## PA3023 – Probable lipid kinase YegS-like in Pseudomonas aeruginosa

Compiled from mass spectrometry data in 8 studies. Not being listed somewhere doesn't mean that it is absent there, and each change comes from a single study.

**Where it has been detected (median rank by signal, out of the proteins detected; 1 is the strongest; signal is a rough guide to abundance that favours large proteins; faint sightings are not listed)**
- cultured cells	no. 1700 of 3300 (7 studies, 860 to 2000)
- cultured cells (Pseudomonas aeruginosa with Pseudomonas phage phiKZ)	no. 2100 of 3300 (1 study)

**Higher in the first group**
- hydrogen peroxide (2 h) vs untreated 2 h control [Pseudomonas aeruginosa clinical isolate LESB58 grown in cation-adjusted Mueller-Hinton broth]: 2.9x (n=4)

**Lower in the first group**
- oxaborole-resistant mutant 5 vs wild type [Pseudomonas aeruginosa cultured in LB medium to early stationary phase]: 1.6x (n=4)
- oxaborole-resistant mutant 7 vs wild type [Pseudomonas aeruginosa cultured in LB medium to early stationary phase]: 1.5x (n=4)
- oxaborole-resistant mutant 10 vs wild type [Pseudomonas aeruginosa cultured in LB medium to early stationary phase]: 1.8x (n=4)
- oxaborole-resistant mutant 11 vs wild type [Pseudomonas aeruginosa cultured in LB medium to early stationary phase]: 2.6x (n=4)

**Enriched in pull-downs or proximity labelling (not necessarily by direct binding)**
- heme probe IW39 vs DMSO, cells grown in minimal medium [probe-labelled, biotin-enriched proteins from Pseudomonas aeruginosa PAO1 cells]: 3.7x (n=4)
- heme probe IW02 vs DMSO [probe-labelled, biotin-enriched proteins from Pseudomonas aeruginosa PAO1 cells]: 4.4x (n=4)